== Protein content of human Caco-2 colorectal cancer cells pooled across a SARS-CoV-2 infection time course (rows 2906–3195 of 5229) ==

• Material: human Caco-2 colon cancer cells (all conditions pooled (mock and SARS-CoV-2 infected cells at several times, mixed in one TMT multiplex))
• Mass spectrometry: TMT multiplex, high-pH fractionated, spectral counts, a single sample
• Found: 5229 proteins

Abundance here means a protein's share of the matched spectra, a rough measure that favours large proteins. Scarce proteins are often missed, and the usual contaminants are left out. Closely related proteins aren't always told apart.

• VAMP8 Vesicle-associated membrane protein 8 | 74 ppm
• LSM4 U6 snRNA-associated Sm-like protein LSm4 | 74 ppm
• NOL4L Nucleolar protein 4-like | 74 ppm
• CD99 CD99 antigen | 74 ppm
• POP7 Ribonuclease P protein subunit p20 | 74 ppm
• TMA7 Translation machinery-associated protein 7 | 74 ppm
• ATP5MK ATP synthase F(0) complex subunit k, mitochondrial | 74 ppm
• HMGN2 Non-histone chromosomal protein HMG-17 | 74 ppm
• CD74 HLA class II histocompatibility antigen gamma chain | 74 ppm
• TRA2A Transformer-2 protein homolog alpha | 74 ppm
• SNF8 Vacuolar-sorting protein SNF8 | 74 ppm
• ARL2BP ADP-ribosylation factor-like protein 2-binding protein | 74 ppm
• RTF2 Replication termination factor 2 | 74 ppm
• MRPL9 Large ribosomal subunit protein bL9m | 74 ppm
• BCL10 B-cell lymphoma/leukemia 10 | 74 ppm
• UBL4A Ubiquitin-like protein 4A | 74 ppm
• POLR2E DNA-directed RNA polymerases I, II, and III subunit RPABC1 | 74 ppm
• AP1S1 AP-1 complex subunit sigma-1A | 74 ppm
• DSC2 Desmocollin-2 | 74 ppm
• SULT2A1 Sulfotransferase 2A1 | 74 ppm
• PUDP Pseudouridine-5'-phosphatase | 74 ppm
• SMN1 Survival motor neuron protein | 74 ppm
• SRA1 Steroid receptor RNA activator 1 | 74 ppm
• MRPL22 Large ribosomal subunit protein uL22m | 74 ppm
• CFL2 Cofilin-2 | 74 ppm
• TUBB3 Tubulin beta-3 chain | 74 ppm
• RAD23A UV excision repair protein RAD23 homolog A | 74 ppm
• TTN Titin | 74 ppm
• TOM1L2 TOM1-like protein 2 | 74 ppm
• XPNPEP3 Xaa-Pro aminopeptidase 3 | 74 ppm
• HMGN4 High mobility group nucleosome-binding domain-containing protein 4 | 74 ppm
• LGALSL Galectin-related protein | 74 ppm
• FAM3C Protein FAM3C | 74 ppm
• GGH Gamma-glutamyl hydrolase | 74 ppm
• NIFK MKI67 FHA domain-interacting nucleolar phosphoprotein | 74 ppm
• ADPRS ADP-ribosylhydrolase ARH3 | 74 ppm
• PPIL1 Peptidyl-prolyl cis-trans isomerase-like 1 | 74 ppm
• PAM16 Mitochondrial import inner membrane translocase subunit TIM16 | 74 ppm
• MRPS26 Small ribosomal subunit protein mS26 | 74 ppm
• DPF2 Zinc finger protein ubi-d4 | 74 ppm
• ZNF687 Zinc finger protein 687 | 74 ppm
• BCAS2 Pre-mRNA-splicing factor SPF27 | 74 ppm
• SNTB1 Beta-1-syntrophin | 74 ppm
• MRPS35 Small ribosomal subunit protein mS35 | 74 ppm
• AKT1 RAC-alpha serine/threonine-protein kinase | 74 ppm
• BCKDHA 2-oxoisovalerate dehydrogenase subunit alpha, mitochondrial | 74 ppm
• CNOT3 CCR4-NOT transcription complex subunit 3 | 74 ppm
• NAGK N-acetyl-D-glucosamine kinase | 74 ppm
• AMDHD2 N-acetylglucosamine-6-phosphate deacetylase | 74 ppm
• TRMT1 tRNA (guanine(26)-N(2))-dimethyltransferase | 74 ppm
• TRIM56 E3 ubiquitin-protein ligase TRIM56 | 74 ppm
• ELMO2 Engulfment and cell motility protein 2 | 74 ppm
• CHMP7 Charged multivesicular body protein 7 | 74 ppm
• MACC1 Metastasis-associated in colon cancer protein 1 | 74 ppm
• FADS1 Acyl-CoA (8-3)-desaturase | 74 ppm
• RPF2 Ribosome production factor 2 homolog | 74 ppm
• WDR46 WD repeat-containing protein 46 | 74 ppm
• ABLIM1 Actin-binding LIM protein 1 | 74 ppm
• PPP1R10 Serine/threonine-protein phosphatase 1 regulatory subunit 10 | 74 ppm
• TMX3 Protein disulfide-isomerase TMX3 | 74 ppm
• PRPSAP1 Phosphoribosyl pyrophosphate synthase-associated protein 1 | 74 ppm
• UBQLN4 Ubiquilin-4 | 74 ppm
• TRIM21 E3 ubiquitin-protein ligase TRIM21 | 74 ppm
• MECP2 Methyl-CpG-binding protein 2 | 74 ppm
• PDP1 [Pyruvate dehydrogenase [acetyl-transferring]]-phosphatase 1, mitochondrial | 74 ppm
• PPP2R1B Serine/threonine-protein phosphatase 2A 65 kDa regulatory subunit A beta isoform | 74 ppm
• MED1 Mediator of RNA polymerase II transcription subunit 1 | 74 ppm
• RARS2 Probable arginine--tRNA ligase, mitochondrial | 74 ppm
• AAK1 AP2-associated protein kinase 1 | 74 ppm
• LSR Lipolysis-stimulated lipoprotein receptor | 74 ppm
• HID1 Protein HID1 | 74 ppm
• SIRT2 NAD-dependent protein deacetylase sirtuin-2 | 74 ppm
• LZIC Protein LZIC | 74 ppm
• YY1 Transcriptional repressor protein YY1 | 74 ppm
• RBFOX2 RNA binding protein fox-1 homolog 2 | 74 ppm
• ASAP2 Arf-GAP with SH3 domain, ANK repeat and PH domain-containing protein 2 | 74 ppm
• RAB5A Ras-related protein Rab-5A | 74 ppm
• ENO2 Gamma-enolase | 74 ppm
• ENOSF1 Mitochondrial enolase superfamily member 1 | 74 ppm
• GPD1L Glycerol-3-phosphate dehydrogenase 1-like protein | 74 ppm
• PSME3IP1 PSME3-interacting protein | 74 ppm
• FBXO22 F-box only protein 22 | 74 ppm
• POLD3 DNA polymerase delta subunit 3 | 74 ppm
• DCAF7 DDB1- and CUL4-associated factor 7 | 74 ppm
• AKAP8 A-kinase anchor protein 8 | 74 ppm
• DDAH2 Putative hydrolase DDAH2 | 74 ppm
• ALG5 Dolichyl-phosphate beta-glucosyltransferase | 74 ppm
• FLVCR1 Choline/ethanolamine transporter FLVCR1 | 74 ppm
• MEMO1 Protein MEMO1 | 74 ppm
• NIP7 60S ribosome subunit biogenesis protein NIP7 homolog | 74 ppm
• SHOC2 Leucine-rich repeat protein SHOC-2 | 74 ppm
• CCDC86 Coiled-coil domain-containing protein 86 | 74 ppm
• ZNF512 Zinc finger protein 512 | 74 ppm
• DCPS m7GpppX diphosphatase | 74 ppm
• NCSTN Nicastrin | 74 ppm
• EPS8L1 Epidermal growth factor receptor kinase substrate 8-like protein 1 | 74 ppm
• LPCAT1 Lysophosphatidylcholine acyltransferase 1 | 74 ppm
• MON2 Protein MON2 homolog | 74 ppm
• SYNE2 Nesprin-2 | 74 ppm
• TAOK3 Serine/threonine-protein kinase TAO3 | 74 ppm
• PELO Protein pelota homolog | 74 ppm
• UBLCP1 Ubiquitin-like domain-containing CTD phosphatase 1 | 74 ppm
• ORC2 Origin recognition complex subunit 2 | 74 ppm
• MRPL19 Large ribosomal subunit protein bL19m | 74 ppm
• SIPA1L1 Signal-induced proliferation-associated 1-like protein 1 | 74 ppm
• WRNIP1 ATPase WRNIP1 | 74 ppm
• MFN2 Mitofusin-2 | 74 ppm
• COG5 Conserved oligomeric Golgi complex subunit 5 | 74 ppm
• ISY1 Pre-mRNA-splicing factor ISY1 homolog | 74 ppm
• EXOSC4 Exosome complex component RRP41 | 74 ppm
• MTARC2 Mitochondrial amidoxime reducing component 2 | 74 ppm
• NUP43 Nucleoporin Nup43 | 74 ppm
• SLC4A1AP Kanadaptin | 74 ppm
• MOSPD2 Motile sperm domain-containing protein 2 | 74 ppm
• PHACTR4 Phosphatase and actin regulator 4 | 74 ppm
• IRF2BP2 Interferon regulatory factor 2-binding protein 2 | 74 ppm
• TBC1D10B TBC1 domain family member 10B | 74 ppm
• MTMR1 Phosphatidylinositol-3-phosphate phosphatase MTMR1 | 74 ppm
• ARHGAP5 Rho GTPase-activating protein 5 | 74 ppm
• PML Protein PML | 74 ppm
• RAB12 Ras-related protein Rab-12 | 74 ppm
• ARHGEF18 Rho guanine nucleotide exchange factor 18 | 74 ppm
• SRPK2 SRSF protein kinase 2 | 74 ppm
• STRBP Spermatid perinuclear RNA-binding protein | 74 ppm
• NUSAP1 Nucleolar and spindle-associated protein 1 | 74 ppm
• FCSK L-fucose kinase | 74 ppm
• PPP1R9B Neurabin-2 | 74 ppm
• NCOA5 Nuclear receptor coactivator 5 | 74 ppm
• SLC39A10 Zinc transporter ZIP10 | 74 ppm
• FAM114A2 Protein FAM114A2 | 74 ppm
• PALS1 Protein PALS1 | 74 ppm
• POLR1B DNA-directed RNA polymerase I subunit RPA2 | 74 ppm
• KIF11 Kinesin-like protein KIF11 | 74 ppm
• DHODH Dihydroorotate dehydrogenase (quinone), mitochondrial | 74 ppm
• PATL1 Protein PAT1 homolog 1 | 74 ppm
• WNK1 Serine/threonine-protein kinase WNK1 | 74 ppm
• PPP4R2 Serine/threonine-protein phosphatase 4 regulatory subunit 2 | 74 ppm
• MTUS1 Microtubule-associated tumor suppressor 1 | 74 ppm
• CDC42BPA Serine/threonine-protein kinase MRCK alpha | 74 ppm
• ZZEF1 Zinc finger ZZ-type and EF-hand domain-containing protein 1 | 74 ppm
• CDK12 Cyclin-dependent kinase 12 | 74 ppm
• SPG7 Mitochondrial inner membrane m-AAA protease component paraplegin | 74 ppm
• NFKB1 Nuclear factor NF-kappa-B p105 subunit | 74 ppm
• DIS3L2 DIS3-like exonuclease 2 | 74 ppm
• RBM33 RNA-binding protein 33 | 74 ppm
• NOL10 Nucleolar protein 10 | 74 ppm
• FANCD2 Fanconi anemia group D2 protein | 74 ppm
• KIAA1671 Uncharacterized protein KIAA1671 | 74 ppm
• BOD1L1 Biorientation of chromosomes in cell division protein 1-like 1 | 74 ppm
• CASP8 Caspase-8 | 74 ppm
• TBC1D9B TBC1 domain family member 9B | 74 ppm
• RAB11FIP1 Rab11 family-interacting protein 1 | 74 ppm
• TCAF1 TRPM8 channel-associated factor 1 | 74 ppm
• RELCH RAB11-binding protein RELCH | 74 ppm
• NLE1 Notchless protein homolog 1 | 74 ppm
• ILKAP Integrin-linked kinase-associated serine/threonine phosphatase 2C | 74 ppm
• TBC1D2 TBC1 domain family member 2A | 74 ppm
• GET3 ATPase GET3 | 74 ppm
• APOOL MICOS complex subunit MIC27 | 74 ppm
• PPIE Peptidyl-prolyl cis-trans isomerase E | 74 ppm
• DNAJB12 DnaJ homolog subfamily B member 12 | 74 ppm
• ALPI Intestinal-type alkaline phosphatase | 74 ppm
• UGT8 2-hydroxyacylsphingosine 1-beta-galactosyltransferase | 74 ppm
• TRAF2 TNF receptor-associated factor 2 | 74 ppm
• STX3 Syntaxin-3 | 74 ppm
• DNMBP Dynamin-binding protein | 67 ppm
• GCHFR GTP cyclohydrolase 1 feedback regulatory protein | 67 ppm
• PDCL3 Phosducin-like protein 3 | 67 ppm
• CDC42EP4 Cdc42 effector protein 4 | 67 ppm
• RNF114 E3 ubiquitin-protein ligase RNF114 | 67 ppm
• DPY30 Protein dpy-30 homolog | 67 ppm
• SLC35E1 Solute carrier family 35 member E1 | 67 ppm
• VKORC1L1 Vitamin K epoxide reductase complex subunit 1-like protein 1 | 67 ppm
• NDUFA6 NADH dehydrogenase [ubiquinone] 1 alpha subcomplex subunit 6 | 67 ppm
• VILL Villin-like protein | 67 ppm
• ALPL Alkaline phosphatase, tissue-nonspecific isozyme | 67 ppm
• ALDH4A1 Delta-1-pyrroline-5-carboxylate dehydrogenase, mitochondrial | 67 ppm
• KIF14 Kinesin-like protein KIF14 | 67 ppm
• LANCL2 LanC-like protein 2 | 67 ppm
• UEVLD Ubiquitin-conjugating enzyme E2 variant 3 | 67 ppm
• ANLN Anillin | 67 ppm
• COG8 Conserved oligomeric Golgi complex subunit 8 | 67 ppm
• TTC27 Tetratricopeptide repeat protein 27 | 67 ppm
• GPRC5A Retinoic acid-induced protein 3 | 67 ppm
• MFSD10 Major facilitator superfamily domain-containing protein 10 | 67 ppm
• TXNL4A Thioredoxin-like protein 4A | 67 ppm
• GBP2 Guanylate-binding protein 2 | 67 ppm
• SLC37A4 Glucose-6-phosphate exchanger SLC37A4 | 67 ppm
• HMGB3 High mobility group protein B3 | 67 ppm
• SCYL2 SCY1-like protein 2 | 67 ppm
• ATAD2 ATPase family AAA domain-containing protein 2 | 67 ppm
• INTS1 Integrator complex subunit 1 | 67 ppm
• PLD3 5'-3' exonuclease PLD3 | 67 ppm
• NNMT Nicotinamide N-methyltransferase | 67 ppm
• RABL3 Rab-like protein 3 | 67 ppm
• PRCP Lysosomal Pro-X carboxypeptidase | 67 ppm
• NMD3 60S ribosomal export protein NMD3 | 67 ppm
• GOLGA5 Golgin subfamily A member 5 | 67 ppm
• UBE2R2 Ubiquitin-conjugating enzyme E2 R2 | 67 ppm
• RPL7L1 Ribosomal protein uL30-like | 67 ppm
• DNAJC21 DnaJ homolog subfamily C member 21 | 67 ppm
• KDELR1 ER lumen protein-retaining receptor 1 | 67 ppm
• RRP7A Ribosomal RNA-processing protein 7 homolog A | 67 ppm
• NOB1 RNA-binding protein NOB1 | 67 ppm
• TERF2IP Telomeric repeat-binding factor 2-interacting protein 1 | 67 ppm
• POLR3E DNA-directed RNA polymerase III subunit RPC5 | 67 ppm
• ANKZF1 tRNA endonuclease ANKZF1 | 67 ppm
• AAMDC Mth938 domain-containing protein | 67 ppm
• WDR55 WD repeat-containing protein 55 | 67 ppm
• TRIM2 Tripartite motif-containing protein 2 | 67 ppm
• BUD13 BUD13 homolog | 67 ppm
• VTI1A Vesicle transport through interaction with t-SNAREs homolog 1A | 67 ppm
• LPIN2 Phosphatidate phosphatase LPIN2 | 67 ppm
• LMTK2 Serine/threonine-protein kinase LMTK2 | 67 ppm
• CYP20A1 Cytochrome P450 20A1 | 67 ppm
• SRSF5 Serine/arginine-rich splicing factor 5 | 67 ppm
• RRP8 Ribosomal RNA-processing protein 8 | 67 ppm
• GALT Galactose-1-phosphate uridylyltransferase | 67 ppm
• SDC4 Syndecan-4 | 67 ppm
• GTF3C5 General transcription factor 3C polypeptide 5 | 67 ppm
• HNF4A Hepatocyte nuclear factor 4-alpha | 67 ppm
• DOP1B Protein DOP1B | 67 ppm
• CC2D1B Coiled-coil and C2 domain-containing protein 1B | 67 ppm
• BNIP1 Vesicle transport protein SEC20 | 67 ppm
• OS9 Protein OS-9 | 67 ppm
• ALCAM CD166 antigen | 67 ppm
• TRADD Tumor necrosis factor receptor type 1-associated DEATH domain protein | 67 ppm
• PPHLN1 Periphilin-1 | 67 ppm
• HPDL 4-hydroxyphenylpyruvate dioxygenase-like protein | 67 ppm
• TEAD3 Transcriptional enhancer factor TEF-5 | 67 ppm
• TBC1D13 TBC1 domain family member 13 | 67 ppm
• DERL1 Derlin-1 | 67 ppm
• RPP30 Ribonuclease P protein subunit p30 | 67 ppm
• ORC5 Origin recognition complex subunit 5 | 67 ppm
• RNASEH2A Ribonuclease H2 subunit A | 67 ppm
• CHML Rab proteins geranylgeranyltransferase component A 2 | 67 ppm
• EIF2B2 Translation initiation factor eIF2B subunit beta | 67 ppm
• SPOUT1 28S rRNA (uridine-N(3))-methyltransferase | 67 ppm
• EXOC6B Exocyst complex component 6B | 67 ppm
• NAA35 N-alpha-acetyltransferase 35, NatC auxiliary subunit | 67 ppm
• AFTPH Aftiphilin | 67 ppm
• CWC27 Spliceosome-associated protein CWC27 homolog | 67 ppm
• IKBIP Inhibitor of nuclear factor kappa-B kinase-interacting protein | 67 ppm
• METTL3 N(6)-adenosine-methyltransferase catalytic subunit METTL3 | 67 ppm
• NGDN Neuroguidin | 67 ppm
• RDH14 Retinol dehydrogenase 14 | 67 ppm
• MRPL17 Large ribosomal subunit protein bL17m | 67 ppm
• MRPS7 Small ribosomal subunit protein uS7m | 67 ppm
• UTP18 U3 small nucleolar RNA-associated protein 18 homolog | 67 ppm
• CIRBP Cold-inducible RNA-binding protein | 67 ppm
• PEX19 Peroxisomal biogenesis factor 19 | 67 ppm
• SEC11A Signal peptidase complex catalytic subunit SEC11A | 67 ppm
• CASP3 Caspase-3 | 67 ppm
• RHOG Rho-related GTP-binding protein RhoG | 67 ppm
• RAB25 Ras-related protein Rab-25 | 67 ppm
• PPM1A Protein phosphatase 1A | 67 ppm
• MACROD1 ADP-ribose glycohydrolase MACROD1 | 67 ppm
• RAB9A Ras-related protein Rab-9A | 67 ppm
• PQBP1 Polyglutamine-binding protein 1 | 67 ppm
• RAB5B Ras-related protein Rab-5B | 67 ppm
• STK24 Serine/threonine-protein kinase 24 | 67 ppm
• DHX8 ATP-dependent RNA helicase DHX8 | 67 ppm
• NOM1 Nucleolar MIF4G domain-containing protein 1 | 67 ppm
• EMC2 ER membrane protein complex subunit 2 | 67 ppm
• SLC26A3 Chloride anion exchanger | 67 ppm
• TRNT1 CCA tRNA nucleotidyltransferase 1, mitochondrial | 67 ppm
• PPP4C Serine/threonine-protein phosphatase 4 catalytic subunit | 67 ppm
• MRPL3 Large ribosomal subunit protein uL3m | 67 ppm
• MICAL1 [F-actin]-monooxygenase MICAL1 | 67 ppm
• LRRC1 Leucine-rich repeat-containing protein 1 | 67 ppm
• TRIOBP TRIO and F-actin-binding protein | 67 ppm
• RHPN2 Rhophilin-2 | 67 ppm
• NARS2 Asparaginyl-tRNA synthetase | 67 ppm
• SNX15 Sorting nexin-15 | 67 ppm
• EHBP1 EH domain-binding protein 1 | 67 ppm
• APP Amyloid-beta precursor protein | 67 ppm
• ABCC2 ATP-binding cassette sub-family C member 2 | 67 ppm
• MID1 E3 ubiquitin-protein ligase Midline-1 | 67 ppm
• LUC7L Putative RNA-binding protein Luc7-like 1 | 67 ppm
• PPP6R2 Serine/threonine-protein phosphatase 6 regulatory subunit 2 | 67 ppm
• MICU1 Calcium uptake protein 1, mitochondrial | 67 ppm
• ERMP1 Endoplasmic reticulum metallopeptidase 1 | 67 ppm
• SULT1C2 Sulfotransferase 1C2 | 67 ppm
• YTHDC1 YTH domain-containing protein 1 | 67 ppm
• CHID1 Chitinase domain-containing protein 1 | 67 ppm
• HSD17B2 17-beta-hydroxysteroid dehydrogenase type 2 | 67 ppm
• GALNS N-acetylgalactosamine-6-sulfatase | 67 ppm
• RASA1 Ras GTPase-activating protein 1 | 67 ppm
• SPAG7 Sperm-associated antigen 7 | 67 ppm
• OGA Protein O-GlcNAcase | 67 ppm